Rhodotorula toruloides Thioredoxin-like fold domain protein (RHTO_04933)

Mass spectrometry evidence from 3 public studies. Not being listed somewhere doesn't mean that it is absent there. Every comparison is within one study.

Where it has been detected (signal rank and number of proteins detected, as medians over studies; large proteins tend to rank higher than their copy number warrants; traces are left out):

cultured cells [rank 620 of 2800 (3 studies, 450 to 630)]

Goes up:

120 h stationary phase vs 48 h exponential phase [Rhodotorula toruloides cells grown on xylose in batch bioreactors]: 2.2x (n=3)
168 h late stationary phase vs 48 h exponential phase [Rhodotorula toruloides cells grown on xylose in batch bioreactors]: 2.3x (n=3)
xylose vs glucose as carbon source, exponential phase [Rhodotorula toruloides CCT 7815 cells grown in batch bioreactors in chemically defined mineral medium]: 2.6x (n=2)